== I79_002075 (Heat shock protein 105 kDa) in Cricetulus griseus ==

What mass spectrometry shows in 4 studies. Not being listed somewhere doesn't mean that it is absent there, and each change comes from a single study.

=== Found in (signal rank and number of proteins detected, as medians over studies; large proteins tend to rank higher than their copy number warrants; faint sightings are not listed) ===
CHO-K1 cells: #190 of 4400 (3 studies, 120 to 340)
CHO-K1GS cells: #300 of 4700 (1 study)

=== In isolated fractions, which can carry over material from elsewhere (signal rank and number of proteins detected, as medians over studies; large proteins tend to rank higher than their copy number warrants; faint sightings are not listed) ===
CHO cells, subcellular fractions pooled: #270 of 4600 (1 study)